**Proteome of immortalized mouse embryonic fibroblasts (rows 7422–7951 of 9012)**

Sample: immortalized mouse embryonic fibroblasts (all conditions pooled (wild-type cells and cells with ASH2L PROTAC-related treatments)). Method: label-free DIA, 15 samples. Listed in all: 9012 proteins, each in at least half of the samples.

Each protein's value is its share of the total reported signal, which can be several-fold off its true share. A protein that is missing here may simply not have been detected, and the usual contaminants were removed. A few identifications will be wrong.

7422. Lrp6	1.6 ppm
7423. Sik2	1.6 ppm
7424. Fam135a	1.6 ppm
7425. Eapp	1.6 ppm
7426. B4galt7	1.6 ppm
7427. Chd6	1.6 ppm
7428. Prpf40b	1.6 ppm
7429. Fgf2	1.6 ppm
7430. Aldh3b1	1.6 ppm
7431. Atrip	1.6 ppm
7432. Tspan9	1.6 ppm
7433. Ufsp1	1.6 ppm
7434. Orc3	1.6 ppm
7435. Mtrfr	1.6 ppm
7436. Bmpr2	1.6 ppm
7437. Tcf7	1.6 ppm
7438. Cenpk	1.6 ppm
7439. Upf3a	1.6 ppm
7440. Sbno2	1.6 ppm
7441. Bri3	1.6 ppm
7442. Anks3	1.6 ppm
7443. Plekho1	1.6 ppm
7444. Fez1	1.6 ppm
7445. Pigq	1.6 ppm
7446. Suv39h2	1.6 ppm
7447. Samd1	1.6 ppm
7448. Nphp3	1.6 ppm
7449. Gstcd	1.6 ppm
7450. Slc46a1	1.6 ppm
7451. Foxn3	1.6 ppm
7452. Tmem39a	1.6 ppm
7453. Cln6	1.6 ppm
7454. Hpdl	1.6 ppm
7455. Unc119	1.6 ppm
7456. Tp53inp2	1.6 ppm
7457. Maz	1.5 ppm
7458. Smim8	1.5 ppm
7459. Cdyl2	1.5 ppm
7460. Trim27	1.5 ppm
7461. 2700097O09Rik	1.5 ppm
7462. Dact3	1.5 ppm
7463. Bub1	1.5 ppm
7464. Rnpepl1	1.5 ppm
7465. Zcchc17	1.5 ppm
7466. Prdm10	1.5 ppm
7467. Thnsl2	1.5 ppm
7468. Tut4	1.5 ppm
7469. Nr2c1	1.5 ppm
7470. Rhou	1.5 ppm
7471. Ssbp2	1.5 ppm
7472. Blzf1	1.5 ppm
7473. Pole4	1.5 ppm
7474. Tctn2	1.5 ppm
7475. Slc25a14	1.5 ppm
7476. Zfp469	1.5 ppm
7477. Slc7a11	1.5 ppm
7478. Sdhaf2	1.5 ppm
7479. Tmeff1	1.5 ppm
7480. Pcmtd2	1.5 ppm
7481. Man1c1	1.5 ppm
7482. Espl1	1.5 ppm
7483. Lrrc1	1.5 ppm
7484. Fam20a	1.5 ppm
7485. Tnfrsf1b	1.5 ppm
7486. Fndc3c1	1.5 ppm
7487. Clcn6	1.5 ppm
7488. Gypc	1.5 ppm
7489. Otud3	1.5 ppm
7490. Reep6	1.5 ppm
7491. Polr3k	1.5 ppm
7492. Gata6	1.5 ppm
7493. Slc35e3	1.5 ppm
7494. Atp7a	1.5 ppm
7495. Edrf1	1.5 ppm
7496. Prkce	1.5 ppm
7497. Cep152	1.5 ppm
7498. Nfatc2ip	1.5 ppm
7499. S100a1	1.5 ppm
7500. Tmem53	1.5 ppm
7501. Zcchc7	1.5 ppm
7502. Tpcn1	1.5 ppm
7503. Pot1	1.4 ppm
7504. Creb3l1	1.4 ppm
7505. Tmem176a	1.4 ppm
7506. Itgb1bp1	1.4 ppm
7507. Usb1	1.4 ppm
7508. Rnf5	1.4 ppm
7509. Lca5	1.4 ppm
7510. Q91WD4 – UPF0415 protein C7orf25 homolog	1.4 ppm
7511. Ube3d	1.4 ppm
7512. Lmo4	1.4 ppm
7513. Nudt22	1.4 ppm
7514. Vgll4	1.4 ppm
7515. Rnft1	1.4 ppm
7516. Fam83d	1.4 ppm
7517. Abhd17a	1.4 ppm
7518. Isg20	1.4 ppm
7519. Krt8	1.4 ppm
7520. Fgd6	1.4 ppm
7521. Six1	1.4 ppm
7522. Rarg	1.4 ppm
7523. Pheta1	1.4 ppm
7524. Ptov1	1.4 ppm
7525. Brd9	1.4 ppm
7526. Azi2	1.4 ppm
7527. Osbpl7	1.4 ppm
7528. Parp12	1.4 ppm
7529. Pabir1	1.4 ppm
7530. Yju2b	1.4 ppm
7531. Zfp41	1.4 ppm
7532. Bach1	1.4 ppm
7533. Fzr1	1.4 ppm
7534. Osgepl1	1.4 ppm
7535. Zmym1	1.4 ppm
7536. Cgn	1.4 ppm
7537. Cep192	1.4 ppm
7538. Crip1	1.4 ppm
7539. Dmwd	1.4 ppm
7540. Pex7	1.4 ppm
7541. Sgk1	1.4 ppm
7542. Nus1	1.4 ppm
7543. Usf1	1.4 ppm
7544. Bscl2	1.4 ppm
7545. Flywch1	1.4 ppm
7546. Ppp2r3d	1.4 ppm
7547. Sdhaf3	1.4 ppm
7548. Cryl1	1.4 ppm
7549. Ing3	1.4 ppm
7550. Eda2r	1.4 ppm
7551. Cenpv	1.4 ppm
7552. Eaf1	1.4 ppm
7553. Sp2	1.4 ppm
7554. Ccdc71l	1.4 ppm
7555. Bcl2l2	1.4 ppm
7556. B9d2	1.4 ppm
7557. Supt3	1.4 ppm
7558. Ap5s1	1.4 ppm
7559. Gna12	1.4 ppm
7560. Fancl	1.4 ppm
7561. Htra1	1.3 ppm
7562. Pibf1	1.3 ppm
7563. Hlcs	1.3 ppm
7564. Eeig2	1.3 ppm
7565. Mier3	1.3 ppm
7566. Lin54	1.3 ppm
7567. Knl1	1.3 ppm
7568. Gm14399	1.3 ppm
7569. Znf277	1.3 ppm
7570. Mterf4	1.3 ppm
7571. Lrrc8b	1.3 ppm
7572. Senp5	1.3 ppm
7573. Cd1d1	1.3 ppm
7574. Ccdc91	1.3 ppm
7575. Fbxo45	1.3 ppm
7576. Pign	1.3 ppm
7577. Vrk3	1.3 ppm
7578. Pomp	1.3 ppm
7579. Znf24	1.3 ppm
7580. Il18	1.3 ppm
7581. Fxyd5	1.3 ppm
7582. Inafm2	1.3 ppm
7583. Megf9	1.3 ppm
7584. Lrp10	1.3 ppm
7585. Ids	1.3 ppm
7586. Raet1e	1.3 ppm
7587. Klhl2	1.3 ppm
7588. Leng9	1.3 ppm
7589. Dtx3	1.3 ppm
7590. Ltbr	1.3 ppm
7591. Bst2	1.3 ppm
7592. Chd9	1.3 ppm
7593. Rogdi	1.3 ppm
7594. Six4	1.3 ppm
7595. Zbtb22	1.3 ppm
7596. Rsrp1	1.3 ppm
7597. Itgbl1	1.3 ppm
7598. Slc30a1	1.3 ppm
7599. Tgfbr1	1.3 ppm
7600. Slc12a6	1.3 ppm
7601. Ankrd34a	1.3 ppm
7602. Slc44a1	1.3 ppm
7603. Mon1a	1.3 ppm
7604. Amd2/Amd1	1.3 ppm
7605. Gprin3	1.3 ppm
7606. Tapbpl	1.3 ppm
7607. Cyp4f13	1.3 ppm
7608. Chfr	1.3 ppm
7609. Tent5a	1.3 ppm
7610. Arrdc1	1.3 ppm
7611. Asb3	1.2 ppm
7612. Slc6a8	1.2 ppm
7613. Rnf115	1.2 ppm
7614. Tuft1	1.2 ppm
7615. Gpatch1	1.2 ppm
7616. Abca3	1.2 ppm
7617. Sugp2	1.2 ppm
7618. Vps72	1.2 ppm
7619. Cnp	1.2 ppm
7620. Afg1l	1.2 ppm
7621. Pabpc4l	1.2 ppm
7622. Rxylt1	1.2 ppm
7623. Fbxl7	1.2 ppm
7624. Trim41	1.2 ppm
7625. Zmym5	1.2 ppm
7626. Ckap2l	1.2 ppm
7627. Zscan25	1.2 ppm
7628. Mthfd2l	1.2 ppm
7629. Polr3g	1.2 ppm
7630. Adgra3	1.2 ppm
7631. Arl10	1.2 ppm
7632. Cep290	1.2 ppm
7633. Nopchap1	1.2 ppm
7634. Malt1	1.2 ppm
7635. Elf2	1.2 ppm
7636. Cenps	1.2 ppm
7637. Gtf3c6	1.2 ppm
7638. Pdf	1.2 ppm
7639. Mbip	1.2 ppm
7640. Kdm5b	1.2 ppm
7641. Adra2a	1.2 ppm
7642. Abcb8	1.2 ppm
7643. Cchcr1	1.2 ppm
7644. Nrn1	1.2 ppm
7645. Tada2b	1.2 ppm
7646. Ptpdc1	1.2 ppm
7647. Nudt18	1.2 ppm
7648. Tceal8	1.2 ppm
7649. Phc1	1.2 ppm
7650. Bbs1	1.2 ppm
7651. Lin37	1.2 ppm
7652. Prdm2	1.2 ppm
7653. C1rl	1.2 ppm
7654. Dcp1b	1.2 ppm
7655. Rfx3	1.2 ppm
7656. Mospd3	1.2 ppm
7657. Tex9	1.2 ppm
7658. Sncg	1.2 ppm
7659. Irak1	1.2 ppm
7660. Q8VCE4 – Uncharacterized protein C9orf40 homolog	1.2 ppm
7661. Rhbdd2	1.2 ppm
7662. Faap100	1.2 ppm
7663. Taf11	1.2 ppm
7664. Rfxap	1.2 ppm
7665. Poc1a	1.2 ppm
7666. Znf32	1.2 ppm
7667. Foxc2	1.2 ppm
7668. Sav1	1.2 ppm
7669. Pnpla7	1.2 ppm
7670. Spty2d1	1.2 ppm
7671. Zbtb47	1.2 ppm
7672. Plekhm3	1.2 ppm
7673. Gxylt2	1.1 ppm
7674. Wdr83	1.1 ppm
7675. Cd14	1.1 ppm
7676. Mgat5	1.1 ppm
7677. Znf511	1.1 ppm
7678. Ing2	1.1 ppm
7679. Unkl	1.1 ppm
7680. Coq10b	1.1 ppm
7681. Znf618	1.1 ppm
7682. Hyal2	1.1 ppm
7683. Pam	1.1 ppm
7684. Stx3	1.1 ppm
7685. Fsd1	1.1 ppm
7686. Acy3	1.1 ppm
7687. Bbc3	1.1 ppm
7688. Slc27a1	1.1 ppm
7689. Dnase2	1.1 ppm
7690. Kansl2	1.1 ppm
7691. Mier2	1.1 ppm
7692. Trim46	1.1 ppm
7693. Dolk	1.1 ppm
7694. Sap30l	1.1 ppm
7695. Gtpbp10	1.1 ppm
7696. Tle6	1.1 ppm
7697. Rbpms	1.1 ppm
7698. Rps6ka1	1.1 ppm
7699. Epb41l5	1.1 ppm
7700. Kat2a	1.1 ppm
7701. AI597479	1.1 ppm
7702. B3gntl1	1.1 ppm
7703. Cbx2	1.1 ppm
7704. Ctnnd2	1.1 ppm
7705. Klhl20	1.1 ppm
7706. Als2	1.1 ppm
7707. Asnsd1	1.1 ppm
7708. Erich1	1.1 ppm
7709. Asah2	1.1 ppm
7710. Bcdin3d	1.1 ppm
7711. Fahd2a	1.1 ppm
7712. Uqcc5	1.1 ppm
7713. Siah1a	1.1 ppm
7714. Zfp799	1.1 ppm
7715. Topors	1.1 ppm
7716. St3gal5	1.1 ppm
7717. Ndfip2	1.1 ppm
7718. Prdm5	1.1 ppm
7719. Trappc14	1.1 ppm
7720. Prr11	1.1 ppm
7721. Pbx2	1.1 ppm
7722. Tmem41a	1.1 ppm
7723. Cep350	1.1 ppm
7724. Dtwd1	1.1 ppm
7725. Znf655	1 ppm
7726. Gon4l	1 ppm
7727. Ttll1	1 ppm
7728. Clstn1	1 ppm
7729. Cep78	1 ppm
7730. Pik3r3	1 ppm
7731. Slc25a30	1 ppm
7732. Q9CWB7 – Glutaredoxin-like protein C5orf63 homolog	1 ppm
7733. Snrnp48	1 ppm
7734. Pwwp3b	1 ppm
7735. Zbtb33	1 ppm
7736. Edem1	1 ppm
7737. Ddx11	1 ppm
7738. Ddhd1	1 ppm
7739. Ppm1h	1 ppm
7740. Tmem177	1 ppm
7741. Tmem38b	1 ppm
7742. Sim2	1 ppm
7743. Nmrk1	1 ppm
7744. Kics2	1 ppm
7745. Mcc	1 ppm
7746. Slc35e2a	1 ppm
7747. Tmeff2	1 ppm
7748. Dgcr6	1 ppm
7749. Hmbox1	1 ppm
7750. Ccnb2	1 ppm
7751. Fam193b	1 ppm
7752. Fnip1	1 ppm
7753. Bdnf	1 ppm
7754. Ccdc92	1 ppm
7755. Trim11	1 ppm
7756. Sft2d3	1 ppm
7757. Rnf128	1 ppm
7758. rp9	1 ppm
7759. Clspn	1 ppm
7760. Pde10a	1 ppm
7761. Emb	1 ppm
7762. Hbegf	1 ppm
7763. Cfap74	1 ppm
7764. Sft2d1	1 ppm
7765. Brpf3	1 ppm
7766. Rgl2	0.99 ppm
7767. Brpf1	0.99 ppm
7768. Msrb2	0.98 ppm
7769. Hdac10	0.98 ppm
7770. Dgkq	0.98 ppm
7771. Nme3	0.98 ppm
7772. Swsap1	0.98 ppm
7773. Retsat	0.98 ppm
7774. Coro2b	0.98 ppm
7775. Pagr1a	0.98 ppm
7776. Lin9	0.97 ppm
7777. Trim13	0.97 ppm
7778. Alkbh4	0.97 ppm
7779. Rnpc3	0.97 ppm
7780. Btbd2	0.96 ppm
7781. Ttf1	0.96 ppm
7782. Tafazzin	0.96 ppm
7783. Jmjd7	0.96 ppm
7784. Capn10	0.96 ppm
7785. Arhgap39	0.96 ppm
7786. Dennd1b	0.96 ppm
7787. Clcn4	0.96 ppm
7788. Crybg1	0.96 ppm
7789. Ccdc174	0.96 ppm
7790. Zdhhc8	0.96 ppm
7791. Znf219	0.95 ppm
7792. Anapc16	0.95 ppm
7793. Yae1d1	0.95 ppm
7794. Foxc1	0.95 ppm
7795. Tmem161b	0.95 ppm
7796. Aox4	0.95 ppm
7797. Bdh1	0.95 ppm
7798. Upp1	0.95 ppm
7799. Ppp1r16a	0.95 ppm
7800. Rfx5	0.94 ppm
7801. Cenpm	0.94 ppm
7802. Hspa12a	0.94 ppm
7803. Nuak1	0.94 ppm
7804. Socs6	0.94 ppm
7805. Senp2	0.93 ppm
7806. Smim10l1	0.93 ppm
7807. Skt	0.93 ppm
7808. Chd1l	0.93 ppm
7809. Gm10778	0.93 ppm
7810. Prkg2	0.93 ppm
7811. Nktr	0.93 ppm
7812. Dgcr2	0.93 ppm
7813. Adam12	0.92 ppm
7814. Slc4a4	0.92 ppm
7815. Fchsd2	0.92 ppm
7816. Tmem132a	0.92 ppm
7817. Echdc3	0.92 ppm
7818. Mtg2	0.92 ppm
7819. Selenoh	0.92 ppm
7820. Tinf2	0.92 ppm
7821. Rpap2	0.92 ppm
7822. Ccdc136	0.91 ppm
7823. Mfsd14b	0.91 ppm
7824. Slc41a1	0.91 ppm
7825. Atf6	0.91 ppm
7826. Znf579	0.91 ppm
7827. Ggt7	0.91 ppm
7828. Lto1	0.91 ppm
7829. Thumpd2	0.91 ppm
7830. Avpi1	0.91 ppm
7831. Mastl	0.91 ppm
7832. Pigl	0.9 ppm
7833. Snapc3	0.9 ppm
7834. Apbb1	0.9 ppm
7835. Tmem248	0.9 ppm
7836. Brms1	0.9 ppm
7837. Slc38a4	0.89 ppm
7838. St3gal4	0.89 ppm
7839. Wdr76	0.89 ppm
7840. Lrp8	0.89 ppm
7841. Pitpnm2	0.89 ppm
7842. Brip1	0.89 ppm
7843. Tmem135	0.89 ppm
7844. Iftap	0.88 ppm
7845. Eurl	0.88 ppm
7846. Dusp23	0.88 ppm
7847. Pttg1	0.88 ppm
7848. Lyrm7	0.88 ppm
7849. Akt3	0.88 ppm
7850. Znf827	0.88 ppm
7851. Trit1	0.88 ppm
7852. Ghr	0.88 ppm
7853. Thap11	0.87 ppm
7854. Phkg2	0.87 ppm
7855. Pxdc1	0.87 ppm
7856. Ddx19b	0.87 ppm
7857. Znf654	0.87 ppm
7858. Zdhhc18	0.87 ppm
7859. Il3ra	0.87 ppm
7860. Dnajc15	0.86 ppm
7861. Atad5	0.86 ppm
7862. Rnf41	0.86 ppm
7863. Slc67a1	0.86 ppm
7864. Zfp809	0.86 ppm
7865. Nrif1	0.86 ppm
7866. Mis12	0.86 ppm
7867. Cited2	0.86 ppm
7868. Zcchc14	0.86 ppm
7869. Selp	0.85 ppm
7870. Nav3	0.85 ppm
7871. Adnp2	0.85 ppm
7872. Tmem50a	0.85 ppm
7873. Mpg	0.85 ppm
7874. Glcci1	0.85 ppm
7875. Tesk1	0.85 ppm
7876. Tpcn2	0.85 ppm
7877. Cd82	0.85 ppm
7878. Slx4	0.85 ppm
7879. Rnf138	0.85 ppm
7880. Zbed6	0.84 ppm
7881. Plk2	0.84 ppm
7882. Yod1	0.84 ppm
7883. Shkbp1	0.84 ppm
7884. Arhgap44	0.84 ppm
7885. Arv1	0.84 ppm
7886. Rapgef2	0.84 ppm
7887. Ier5	0.84 ppm
7888. Tubb4a	0.84 ppm
7889. Fuca2	0.83 ppm
7890. Ecscr	0.83 ppm
7891. Csgalnact1	0.83 ppm
7892. Znrf1	0.83 ppm
7893. Eme1	0.83 ppm
7894. L3mbtl3	0.83 ppm
7895. Orc6	0.83 ppm
7896. Cenpb	0.83 ppm
7897. Plekhh3	0.83 ppm
7898. Zbtb45	0.82 ppm
7899. Pimreg	0.82 ppm
7900. Ubn1	0.82 ppm
7901. Syde2	0.82 ppm
7902. Trmt12	0.82 ppm
7903. Mbd1	0.82 ppm
7904. Taf1c	0.82 ppm
7905. Rfx7	0.81 ppm
7906. Coa8	0.81 ppm
7907. Gmcl1	0.81 ppm
7908. Znf22	0.81 ppm
7909. Arel1	0.81 ppm
7910. Ankrd26	0.81 ppm
7911. Pcdhga6	0.81 ppm
7912. Hhipl1	0.8 ppm
7913. Slc35a3	0.8 ppm
7914. Nfatc3	0.8 ppm
7915. Znf568	0.8 ppm
7916. N4bp2	0.8 ppm
7917. Pigw	0.8 ppm
7918. Fzd1	0.8 ppm
7919. Selenom	0.8 ppm
7920. Phyh	0.8 ppm
7921. Tiam1	0.79 ppm
7922. Dennd5b	0.79 ppm
7923. Scmh1	0.79 ppm
7924. Vegfd	0.79 ppm
7925. Skp2	0.79 ppm
7926. Ggta1	0.79 ppm
7927. Rassf2	0.78 ppm
7928. Pex11g	0.78 ppm
7929. Slc35d1	0.78 ppm
7930. Fam241a	0.78 ppm
7931. St6galnac4	0.78 ppm
7932. Pbx3	0.78 ppm
7933. Q3TEI4 – Uncharacterized protein C15orf39 homolog	0.78 ppm
7934. Itga8	0.77 ppm
7935. Klhdc10	0.77 ppm
7936. Mmtag2	0.77 ppm
7937. Slc25a40	0.77 ppm
7938. Msantd3	0.77 ppm
7939. Mtfmt	0.76 ppm
7940. Gcnt4	0.76 ppm
7941. Ttll5	0.76 ppm
7942. Polh	0.76 ppm
7943. Ing1	0.76 ppm
7944. Chac1	0.76 ppm
7945. Nmi	0.76 ppm
7946. Mlx	0.76 ppm
7947. Phf12	0.76 ppm
7948. Peg10	0.76 ppm
7949. Atxn7l3	0.75 ppm
7950. Fiz1	0.75 ppm
7951. Plxnb1	0.75 ppm